Title: Rattus norvegicus Ubap1 Ubiquitin-associated protein 1

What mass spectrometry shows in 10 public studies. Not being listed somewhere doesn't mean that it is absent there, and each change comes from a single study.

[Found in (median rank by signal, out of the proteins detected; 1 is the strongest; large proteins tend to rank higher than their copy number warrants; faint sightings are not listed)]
* cultured neuronal cells  rank 2400 of 6300 (1 study)
* spinal cord  rank 3600 of 7100 (1 study)
* neurointermediate lobe of pituitary  rank 4000 of 7000 (1 study)
* NR8383 cells  rank 3800 of 6000 (1 study)
* kidney  rank 4500 of 7600 (2 studies, 3700 to 5400)
* INS-1E cells  rank 5200 of 10000 (1 study)
* heart primordium  rank 4400 of 7200 (1 study)
* primitive heart tube  rank 4400 of 7100 (1 study)
* bone marrow mesenchymal stromal cells  rank 5100 of 7300 (1 study)

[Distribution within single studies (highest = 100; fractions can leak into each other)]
* skeletal muscle 100, testis 35, kidney 31, lung 20
* fractions of INS-1E cells: cytoplasm 100, whole 46, nucleus 11, membranes 9

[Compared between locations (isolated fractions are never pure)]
* Rattus norvegicus INS-1E cells; cytoplasm vs total lysate: 1.5x higher (n=3)
* Rattus norvegicus INS-1E cells; membrane fraction vs total lysate: 5.9x lower (n=3)
* Rattus norvegicus INS-1E cells; nucleus vs total lysate: 4.5x lower (n=3)
* Rattus norvegicus; leg muscle vs kidney: 2.6x higher (n=4)